# folK – 2-amino-4-hydroxy-6-hydroxymethyldihydropteridine pyrophosphokinase, Bacillus subtilis [P29252]

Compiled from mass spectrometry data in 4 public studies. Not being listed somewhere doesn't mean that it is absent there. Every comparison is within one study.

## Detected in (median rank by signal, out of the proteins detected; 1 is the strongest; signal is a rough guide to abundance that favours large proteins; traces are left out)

pellicle biofilm | #1100 of 2500 (1 study)
cultured cells | #1000 of 1700 (3 studies, 680 to 1000)

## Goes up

pellicle biofilm of Bacillus subtilis NCIB 3610; 20 h vs 8 h of biofilm growth: 1.6-fold (n=3)

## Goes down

Bacillus subtilis PY79 wild-type cells; 3% ethanol (60 min) vs untreated: 1.6-fold (n=3)
Bacillus subtilis PY79 cells with clean deletion of rsbRA-rsbS and all other stressosome components; 3% ethanol (60 min) vs untreated, in stressosome deletion strain: 1.6-fold (n=3)